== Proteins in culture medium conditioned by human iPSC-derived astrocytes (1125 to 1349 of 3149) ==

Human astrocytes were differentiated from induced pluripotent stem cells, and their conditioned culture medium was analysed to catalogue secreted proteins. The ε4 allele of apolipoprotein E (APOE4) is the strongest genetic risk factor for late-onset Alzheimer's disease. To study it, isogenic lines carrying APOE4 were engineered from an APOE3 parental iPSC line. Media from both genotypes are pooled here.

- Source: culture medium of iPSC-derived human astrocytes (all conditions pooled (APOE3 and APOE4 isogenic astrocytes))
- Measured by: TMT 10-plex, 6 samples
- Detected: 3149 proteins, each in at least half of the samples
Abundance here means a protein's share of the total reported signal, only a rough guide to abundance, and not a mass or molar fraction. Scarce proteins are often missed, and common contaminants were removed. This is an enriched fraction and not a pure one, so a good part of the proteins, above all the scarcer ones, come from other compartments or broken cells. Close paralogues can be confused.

gene	protein name	amount (ppm)	known location
NMT1	Glycylpeptide N-tetradecanoyltransferase 1	55	cytoplasm and cytosol
PPIC	Peptidyl-prolyl cis-trans isomerase C	55	cytoplasm
MTAP	S-methyl-5'-thioadenosine phosphorylase	55	cytoplasm and nucleus
PHLDB1	Pleckstrin homology-like domain family B member 1	55	
SEPTIN3	Neuronal-specific septin-3	55	cytoplasm and cytoskeleton
PIR	Pirin	55	nucleus and cytoplasm
TARS1	Threonine--tRNA ligase 1, cytoplasmic	55	cytoplasm
GRN	Progranulin	55	secreted and lysosome
YKT6	Synaptobrevin homolog YKT6	55	cytoplasm and cytosol
NEGR1	Neuronal growth regulator 1	54	cell membrane
HINT2	Adenosine 5'-monophosphoramidase HINT2	54	mitochondrion
ATP5PO	ATP synthase peripheral stalk subunit OSCP, mitochondrial	54	mitochondrion
CROCC	Rootletin	54	cytoplasm and cytoskeleton
RARRES2	Retinoic acid receptor responder protein 2	54	secreted
TUBB3	Tubulin beta-3 chain	54	cytoplasm and cytoskeleton
ACOT13	Acyl-coenzyme A thioesterase 13	54	cytoplasm and cytosol
COPG1	Coatomer subunit gamma-1	54	cytoplasm and Golgi
SEC24C	Protein transport protein Sec24C	54	cytoplasmic vesicle and copii-coated vesicle membrane
DLST	Dihydrolipoyllysine-residue succinyltransferase component of 2-oxoglutarate dehydrogenase complex, mitochondrial	53	mitochondrion and nucleus
TGFB1	Transforming growth factor beta-1 proprotein	53	secreted and extracellular space
TMTC3	Protein O-mannosyl-transferase TMTC3	53	membrane and endoplasmic reticulum
SEZ6	Seizure protein 6 homolog	53	cell membrane
MAPRE3	Microtubule-associated protein RP/EB family member 3	53	cytoplasm and cytoskeleton
DPYSL4	Dihydropyrimidinase-related protein 4	53	cytoplasm
BIN1	Myc box-dependent-interacting protein 1	52	nucleus and cytoplasm
APRT	Adenine phosphoribosyltransferase	52	cytoplasm
PI16	Peptidase inhibitor 16	52	secreted
SF3B1	Splicing factor 3B subunit 1	52	nucleus
HMGN1	Non-histone chromosomal protein HMG-14	52	nucleus and cytoplasm
TSR2	Pre-rRNA-processing protein TSR2 homolog	52	
ADK	Adenosine kinase	52	nucleus and cytoplasm
LRP1B	Low-density lipoprotein receptor-related protein 1B	52	membrane
RMDN1	Regulator of microtubule dynamics protein 1	52	cytoplasm and cytoskeleton
PREPL	Prolyl endopeptidase-like	51	cytoplasm and cytosol
LIPA	Lysosomal acid lipase/cholesteryl ester hydrolase	51	lysosome
MOXD1	DBH-like monooxygenase protein 1	51	endoplasmic reticulum
MYH11	Myosin-11	51	melanosome
DECR1	2,4-dienoyl-CoA reductase [(3E)-enoyl-CoA-producing], mitochondrial	51	mitochondrion
TPP2	Tripeptidyl-peptidase 2	51	cytoplasm and nucleus
PURB	Transcriptional regulator protein Pur-beta	51	nucleus
BCL2L13	Bcl-2-like protein 13	51	mitochondrion and nucleus
LOXL3	Lysyl oxidase homolog 3	51	secreted and extracellular space
ABCF1	ATP-binding cassette sub-family F member 1	51	cytoplasm and nucleus
PDGFB	Platelet-derived growth factor subunit B	51	secreted
UBA3	NEDD8-activating enzyme E1 catalytic subunit	51	
IFIT3	Interferon-induced protein with tetratricopeptide repeats 3	50	cytoplasm and mitochondrion
HIP1	Huntingtin-interacting protein 1	50	cytoplasm and nucleus
CHORDC1	Cysteine and histidine-rich domain-containing protein 1	50	
TWF2	Twinfilin-2	50	cytoplasm and cytoskeleton
FSTL3	Follistatin-related protein 3	50	secreted and nucleus
INPPL1	Phosphatidylinositol 3,4,5-trisphosphate 5-phosphatase 2	50	cytoplasm and cytosol
COA4	Cytochrome c oxidase assembly factor 4 homolog, mitochondrial	50	mitochondrion
TTC1	Tetratricopeptide repeat protein 1	50	
ABRACL	Costars family protein ABRACL	49	
PSMA5	Proteasome subunit alpha type-5	49	cytoplasm and nucleus
CSRP1	Cysteine and glycine-rich protein 1	49	nucleus
BOLA2	BolA-like protein 2	49	cytoplasm and nucleus
METAP2	Methionine aminopeptidase 2	49	cytoplasm
FBLN7	Fibulin-7	49	secreted and extracellular space
GCNT1	Beta-1,3-galactosyl-O-glycosyl-glycoprotein beta-1,6-N-acetylglucosaminyltransferase	49	Golgi
RPS17	Small ribosomal subunit protein eS17	49	cytoplasm and nucleus
SORBS2	Sorbin and SH3 domain-containing protein 2	49	cytoplasm and perinuclear region
RFTN1	Raftlin	49	cell membrane and cytoplasm
LZIC	Protein LZIC	49	
DCHS1	Protocadherin-16	49	cell membrane
BPNT2	Golgi-resident adenosine 3',5'-bisphosphate 3'-phosphatase	49	Golgi
PNP	Purine nucleoside phosphorylase	49	cytoplasm
ETFB	Electron transfer flavoprotein subunit beta	49	mitochondrion
YARS1	Tyrosine--tRNA ligase, cytoplasmic	49	cytoplasm and nucleus
DLAT	Dihydrolipoyllysine-residue acetyltransferase component of pyruvate dehydrogenase complex, mitochondrial	49	mitochondrion
TPST1	Protein-tyrosine sulfotransferase 1	49	Golgi
SAE1	SUMO-activating enzyme subunit 1	48	nucleus
HNRNPA0	Heterogeneous nuclear ribonucleoprotein A0	48	nucleus
PGP	Glycerol-3-phosphate phosphatase	48	
HS6ST1	Heparan-sulfate 6-O-sulfotransferase 1	48	membrane
CD81	CD81 antigen	48	cell membrane and basolateral cell membrane
HNRNPH1	Heterogeneous nuclear ribonucleoprotein H	48	nucleus and nucleoplasm
C1GALT1C1	C1GALT1-specific chaperone 1	48	membrane
PARVA/PARVB	Alpha-parvin	48	cell junction and focal adhesion
PSMD14	26S proteasome non-ATPase regulatory subunit 14	48	
HCFC1	Host cell factor 1	48	cytoplasm and nucleus
ITPA	Inosine triphosphate pyrophosphatase	48	cytoplasm
ARL6IP5	PRA1 family protein 3	48	endoplasmic reticulum and cell membrane
GSTM2	Glutathione S-transferase Mu 2	48	cytoplasm
FCGRT	IgG receptor FcRn large subunit p51	48	cell membrane and endosome membrane
INHBB	Inhibin beta B chain	48	secreted
RPSA	Small ribosomal subunit protein uS2	47	cell membrane and cytoplasm
FMC1/LUC7L2	Protein FMC1 homolog	47	mitochondrion
HIBADH	3-hydroxyisobutyrate dehydrogenase, mitochondrial	47	mitochondrion
FKBP1A	Peptidyl-prolyl cis-trans isomerase FKBP1A	47	cytoplasm and cytosol
SNX27	Sorting nexin-27	47	early endosome membrane and cytoplasm
CTSV	Cathepsin L2	47	lysosome
FLII	Protein flightless-1 homolog	47	nucleus and cytoplasm
CASK	Peripheral plasma membrane protein CASK	47	nucleus and cytoplasm
CDH3	Cadherin-3	47	cell membrane
SELENOF	Selenoprotein F	47	endoplasmic reticulum
EIF2B1	Translation initiation factor eIF2B subunit alpha	47	cytoplasm and cytosol
IARS1	Isoleucine--tRNA ligase, cytoplasmic	47	cytoplasm and cytosol
UBE2K	Ubiquitin-conjugating enzyme E2 K	47	cytoplasm
GSTM3	Glutathione S-transferase Mu 3	46	cytoplasm
IDE	Insulin-degrading enzyme	46	cytoplasm and cytosol
MIA3	Transport and Golgi organization protein 1 homolog	46	endoplasmic reticulum
ST8SIA5	Alpha-2,8-sialyltransferase 8E	46	Golgi
EPHB2	Ephrin type-B receptor 2	46	cell membrane and cell projection
TKFC	Triokinase/FMN cyclase	46	
SAMD9	Sterile alpha motif domain-containing protein 9	46	cytoplasm
VARS1	Valine--tRNA ligase	46	
SDC2	Syndecan-2	46	membrane
SGTA	Small glutamine-rich tetratricopeptide repeat-containing protein alpha	45	cytoplasm and nucleus
DNAJA2	DnaJ homolog subfamily A member 2	45	membrane
PSMB6	Proteasome subunit beta type-6	45	cytoplasm and nucleus
PSMC3	26S proteasome regulatory subunit 6A	45	cytoplasm and nucleus
GPC6	Glypican-6	45	cell membrane and secreted
RAB14	Ras-related protein Rab-14	45	recycling endosome and early endosome membrane
IDS	Iduronate 2-sulfatase	45	lysosome
RPS26/RPS26P11	Small ribosomal subunit protein eS26	45	cytoplasm and cytosol
SCG5	Neuroendocrine protein 7B2	45	secreted
ACBD3	Golgi resident protein GCP60	45	Golgi and mitochondrion
SELENBP1	Methanethiol oxidase	44	nucleus and cytoplasm
HSBP1	Heat shock factor-binding protein 1	44	nucleus
ADAM17	Disintegrin and metalloproteinase domain-containing protein 17	44	cell membrane
PSMD6	26S proteasome non-ATPase regulatory subunit 6	44	
PPP1R7	Protein phosphatase 1 regulatory subunit 7	44	nucleus
LRP8	Low-density lipoprotein receptor-related protein 8	44	cell membrane and secreted
RAC1/RAC3	Ras-related C3 botulinum toxin substrate 1	44	cell membrane and melanosome
CD99	CD99 antigen	44	membrane
ASAH1	Acid ceramidase	44	lysosome and secreted
NDST1	Bifunctional heparan sulfate N-deacetylase/N-sulfotransferase 1	44	Golgi
REXO2	Oligoribonuclease, mitochondrial	44	mitochondrion and cytoplasm
PBXIP1	Pre-B-cell leukemia transcription factor-interacting protein 1	44	cytoplasm and cytoskeleton
AIP	AH receptor-interacting protein	44	cytoplasm
PLPBP	Pyridoxal phosphate homeostasis protein	44	
ST8SIA4	CMP-N-acetylneuraminate-poly-alpha-2,8-sialyltransferase	44	Golgi and secreted
DUSP3	Dual specificity protein phosphatase 3	43	nucleus and cytoplasm
PAWR	PRKC apoptosis WT1 regulator protein	43	cytoplasm and nucleus
SSC5D	Soluble scavenger receptor cysteine-rich domain-containing protein SSC5D	43	secreted and cytoplasm
DNM1L	Dynamin-1-like protein	43	cytoplasm and cytosol
MAT2A	S-adenosylmethionine synthase isoform type-2	43	
MKI67	Proliferation marker protein Ki-67	43	chromosome and nucleus
ZNF207	BUB3-interacting and GLEBS motif-containing protein ZNF207	43	nucleus and chromosome
XPOT	Exportin-T	43	nucleus and cytoplasm
PVR	Poliovirus receptor	43	cell membrane and secreted
IGFBP3	Insulin-like growth factor-binding protein 3	43	secreted and nucleus
PIK3IP1	Phosphoinositide-3-kinase-interacting protein 1	43	cell membrane
UBE2I	SUMO-conjugating enzyme UBC9	43	nucleus and cytoplasm
SDCBP	Syntenin-1	43	cell junction and focal adhesion
MCTS1	Malignant T-cell-amplified sequence 1	43	cytoplasm
GBE1	1,4-alpha-glucan-branching enzyme	43	
SF1	Splicing factor 1	43	nucleus
DHX9	ATP-dependent RNA helicase A	43	nucleus and nucleoplasm
GRHPR	Glyoxylate reductase/hydroxypyruvate reductase	42	
MAN1A2	Mannosyl-oligosaccharide 1,2-alpha-mannosidase IB	42	Golgi
MAN2B1	Lysosomal alpha-mannosidase	42	lysosome
IRGQ	Immunity-related GTPase family Q protein	42	lysosome and cytoplasmic vesicle
HNRNPL	Heterogeneous nuclear ribonucleoprotein L	42	nucleus and nucleoplasm
SUB1	Activated RNA polymerase II transcriptional coactivator p15	42	nucleus
RPAP3	RNA polymerase II-associated protein 3	42	
CRB2	Protein crumbs homolog 2	41	apical cell membrane and cytoplasm
TNPO1	Transportin-1	41	cytoplasm and nucleus
EXT1	Exostosin-1	41	Golgi and endoplasmic reticulum
CX3CL1	Fractalkine	41	cell membrane and secreted
NPY	Pro-neuropeptide Y	41	secreted and cytoplasmic vesicle
NCAPG	Condensin complex subunit 3	41	nucleus and cytoplasm
JAG1	Protein jagged-1	41	membrane and cell membrane
SRC	Proto-oncogene tyrosine-protein kinase Src	41	cell membrane and mitochondrion
TIMP4	Metalloproteinase inhibitor 4	41	secreted
GLCE	D-glucuronyl C5-epimerase	41	Golgi
ZC3H13	Zinc finger CCCH domain-containing protein 13	41	nucleus and nucleoplasm
ANP32E	Acidic leucine-rich nuclear phosphoprotein 32 family member E	41	cytoplasm and nucleus
GATM	Glycine amidinotransferase, mitochondrial	40	mitochondrion and cytoplasm
EIF2AK2	Interferon-induced, double-stranded RNA-activated protein kinase	40	cytoplasm and nucleus
DUT	Deoxyuridine 5'-triphosphate nucleotidohydrolase, mitochondrial	40	nucleus and mitochondrion
RPL9	Large ribosomal subunit protein uL6	40	cytoplasm
CRISPLD1	Cysteine-rich secretory protein LCCL domain-containing 1	40	secreted
MMP15	Matrix metalloproteinase-15	40	membrane
NPTXR	Neuronal pentraxin receptor	40	membrane
PGRMC2	Membrane-associated progesterone receptor component 2	40	membrane and nucleus
GABARAPL2	Gamma-aminobutyric acid receptor-associated protein-like 2	40	cytoplasmic vesicle and autophagosome
CRYZL1	Quinone oxidoreductase-like protein 1	40	early endosome
OS9	Protein OS-9	40	endoplasmic reticulum
CTNNAL1	Alpha-catulin	40	cytoplasm and cytoskeleton
RPL14	Large ribosomal subunit protein eL14	40	cytoplasm
HUWE1	E3 ubiquitin-protein ligase HUWE1	40	cytoplasm and nucleus
EIF5	Eukaryotic translation initiation factor 5	39	cytoplasm
ECHDC1	Ethylmalonyl-CoA decarboxylase	39	cytoplasm and cytosol
BST1	ADP-ribosyl cyclase/cyclic ADP-ribose hydrolase 2	39	cell membrane
CAPNS1	Calpain small subunit 1	39	cytoplasm and cell membrane
LGMN	Legumain	39	lysosome
NENF	Neudesin	39	secreted and extracellular space
GINM1	Glycoprotein integral membrane protein 1	39	membrane
L3HYPDH	Trans-3-hydroxy-L-proline dehydratase	39	
STAT3	Signal transducer and activator of transcription 3	39	cytoplasm and nucleus
PFKP	ATP-dependent 6-phosphofructokinase, platelet type	39	cytoplasm
CHMP2A	Charged multivesicular body protein 2a	39	late endosome membrane and nucleus
PEX19	Peroxisomal biogenesis factor 19	39	cytoplasm and peroxisome
RABGAP1	Rab GTPase-activating protein 1	39	cytoplasm and cytosol
SRP68	Signal recognition particle subunit SRP68	39	cytoplasm and nucleus
COPE	Coatomer subunit epsilon	39	cytoplasm and Golgi
THUMPD1	THUMP domain-containing protein 1	39	
RABEP1	Rab GTPase-binding effector protein 1	39	cytoplasm and early endosome
UGGT1	UDP-glucose:glycoprotein glucosyltransferase 1	39	endoplasmic reticulum
TPPP	Tubulin polymerization-promoting protein	39	Golgi and cytoplasm
CTNND1	Catenin delta-1	38	cell junction and adherens junction
ENSA	Alpha-endosulfine	38	cytoplasm
EIF1	Eukaryotic translation initiation factor 1	38	cytoplasm
RBBP4	Histone-binding protein RBBP4	38	nucleus and chromosome
UBXN7	UBX domain-containing protein 7	38	nucleus
RPA1	Replication protein A 70 kDa DNA-binding subunit	38	nucleus and pml body
SPTLC2	Serine palmitoyltransferase 2	38	endoplasmic reticulum
COX5B	Cytochrome c oxidase subunit 5B, mitochondrial	38	mitochondrion
ADRM1	Proteasomal ubiquitin receptor ADRM1	38	cytoplasm and nucleus
VASP	Vasodilator-stimulated phosphoprotein	38	cytoplasm and cytoskeleton
KRT8	Keratin, type II cytoskeletal 8	38	cytoplasm and nucleus
SCFD1	Sec1 family domain-containing protein 1	38	cytoplasm and endoplasmic reticulum
UBE2M	NEDD8-conjugating enzyme Ubc12	38	
FJX1	Four-jointed box protein 1	38	secreted
GORASP2	Golgi reassembly-stacking protein 2	38	Golgi and endoplasmic reticulum
RPS25	Small ribosomal subunit protein eS25	38	cytoplasm
ACIN1	Apoptotic chromatin condensation inducer in the nucleus	38	nucleus and nucleoplasm
H1-2	Histone H1.2	38	nucleus and chromosome
DIAPH1	Protein diaphanous homolog 1	38	cell membrane and cell projection
BORCS7	BLOC-1-related complex subunit 7	38	lysosome
CBARP	Voltage-dependent calcium channel beta subunit-associated regulatory protein	38	cytoplasmic vesicle and secretory vesicle
CRELD1	Protein disulfide isomerase CRELD1	38	membrane
PML	Protein PML	37	nucleus and nucleoplasm